== ZMO0979 (TonB-dependent receptor) in Zymomonas mobilis ==

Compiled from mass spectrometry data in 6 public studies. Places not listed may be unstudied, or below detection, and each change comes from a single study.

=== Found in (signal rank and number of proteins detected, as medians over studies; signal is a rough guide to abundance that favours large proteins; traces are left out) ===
cultured cells  #970 of 1500 (5 studies, 580 to 1100)

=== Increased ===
Zymomonas mobilis ZM4 cells grown in minimal medium with glucose vs Zymomonas mobilis ZM4 cells grown in rich medium with glucose | minimal vs rich medium, anaerobic, growth phase | 1.6x (n=3)

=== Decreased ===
xylose-utilizing Zymomonas mobilis 2032 cells fermenting synthetic hydrolysate | lignocellulose-derived inhibitors vs none, mid-glucose phase | 5.1x (n=3)
xylose-utilizing Zymomonas mobilis 2032 cells fermenting synthetic hydrolysate | lignocellulose-derived inhibitors vs none, early-xylose phase | 3.9x (n=3)
xylose-utilizing Zymomonas mobilis 2032 cells fermenting synthetic hydrolysate | lignocellulose-derived inhibitors vs none, late-xylose phase | 5.3x (n=3)
extracellular fraction (culture supernatant) of Zymomonas mobilis ZM4 expressing Caulobacter crescentus glycosyl hydrolase GH3 | cellobiose-adapted growth vs glucose growth | 1.7x (n=3)
Zymomonas mobilis ZM4 cells grown in rich medium with glucose | aerobic vs anaerobic growth, rich medium, stationary phase | 1.8x (n=3)
anaerobic minimal-medium cultures of Zymomonas mobilis ZM4 grown on glucose | ammonium-limited shift to N2 fixation (1 h) vs ammonium-replete control at 1 h | 1.8x (n=2)
Zymomonas mobilis ZM4 cultures grown anaerobically | 100% hydrolysate vs minimal medium | 4x (n=3)
Zymomonas mobilis ZM4 cultures grown anaerobically | 0.8 M ethanol vs untreated minimal medium | 1.7x (n=3)
Zymomonas mobilis ZM4 cultures grown anaerobically | 0.15 M isobutanol vs untreated minimal medium | 11x (n=4)